== FAM21C, CAP-ZIP_m domain-containing protein, Gallus gallus ==

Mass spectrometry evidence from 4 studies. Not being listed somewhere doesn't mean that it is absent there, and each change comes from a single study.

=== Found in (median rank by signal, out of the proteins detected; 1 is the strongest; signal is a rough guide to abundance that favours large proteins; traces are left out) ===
  bursa of Fabricius (Gallus gallus with Reticuloendotheliosis virus) — rank 1500 of 5600 (1 study)
  liver — rank 3400 of 5300 (1 study)

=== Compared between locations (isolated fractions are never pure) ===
  Gallus gallus embryo cells | migrasomes (collagen) vs cell body | 1.5x lower (n=3)
  Gallus gallus embryo cells | migrasomes (trypsin) vs cell body | 1.6x lower (n=2)

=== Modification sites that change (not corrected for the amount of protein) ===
  S281 phosphorylation (F1NZV4): chicken embryos (blastoderm) | 4 h incubation at 37.8 °C vs diapause | 1.3x lower (n=3)
  S306 phosphorylation (F1NZV4): chicken embryos (blastoderm) | diapause (cold storage at 16 °C for about a week) vs fresh | 1.4x lower (n=3)
  S306 phosphorylation (F1NZV4): chicken embryos (blastoderm) | 4 h incubation at 37.8 °C vs diapause | 1.3x higher (n=3)
  S606+S607 phosphorylation (F1NZV4): chicken embryos (blastoderm) | cold storage at 16 °C for 1 day vs fresh | 1.9x lower (n=3)
  S606+S607 phosphorylation (F1NZV4): chicken embryos (blastoderm) | diapause (cold storage at 16 °C for about a week) vs fresh | 1.9x lower (n=3)
  S606+S607 phosphorylation (F1NZV4): chicken embryos (blastoderm) | 4 h incubation at 37.8 °C vs diapause | 1.9x higher (n=3)
  S607 phosphorylation (F1NZV4): chicken embryos (blastoderm) | diapause (cold storage at 16 °C for about a week) vs fresh | 1.3x lower (n=3)
  S607 phosphorylation (F1NZV4): chicken embryos (blastoderm) | 4 h incubation at 37.8 °C vs diapause | 1.5x higher (n=3)
  S853 phosphorylation (F1NZV4): chicken embryos (blastoderm) | cold storage at 16 °C for 1 day vs fresh | 1.6x lower (n=3)
  S853 phosphorylation (F1NZV4): chicken embryos (blastoderm) | diapause (cold storage at 16 °C for about a week) vs fresh | 1.7x lower (n=3)
  S853 phosphorylation (F1NZV4): chicken embryos (blastoderm) | 4 h incubation at 37.8 °C vs diapause | 1.7x higher (n=3)